**Plasma amino acids in healthy young adults during a low-insulin somatostatin clamp**

Healthy, lean adults aged 18 to 45 received a somatostatin infusion, which suppresses the body's own insulin, glucagon and growth hormone secretion. Insulin was then infused to hold plasma levels low (about 6 uU/mL), and glucose was infused to keep blood sugar in the normal range. Blood plasma taken during this clamp was analysed for free amino acids and related amine metabolites.

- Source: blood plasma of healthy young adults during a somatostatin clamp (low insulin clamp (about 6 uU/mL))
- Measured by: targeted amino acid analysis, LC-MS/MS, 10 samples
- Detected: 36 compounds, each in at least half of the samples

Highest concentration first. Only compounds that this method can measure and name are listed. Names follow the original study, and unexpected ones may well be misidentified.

metabolite	found in
Glutamine	10/10
Alanine	10/10
Glycine	10/10
Lysine	10/10
Valine	10/10
Proline	10/10
Threonine	10/10
Serine	10/10
Leucine	10/10
Histidine	10/10
Cystine	10/10
Asparagine	10/10
Isoleucine	10/10
Tyrosine	10/10
Arginine	10/10
Taurine	10/10
Phenylalanine	10/10
Tryptophan	10/10
Citrulline	10/10
Ornithine	10/10
Methionine	10/10
Glutamic acid	10/10
2-Aminobutyric acid	10/10
1-Methylhistidine	10/10
Hydroxyproline	10/10
Ethanolamine	10/10
3-Methylhistidine	10/10
beta-Alanine	10/10
Aspartic acid	10/10
Sarcosine	10/10
3-Aminoisobutyric acid	10/10
Phosphoethanolamine	10/10
2-Aminoadipic acid	10/10
Cystathionine	10/10
Hydroxylysine	10/10
4-Aminobutyric acid	8/10

Glutamine, alanine and glycine lead the profile, as expected for human plasma, with the branched-chain amino acid valine also prominent. Glutamate and aspartate sit far lower, consistent with these amino acids being held mainly inside cells rather than in the circulation.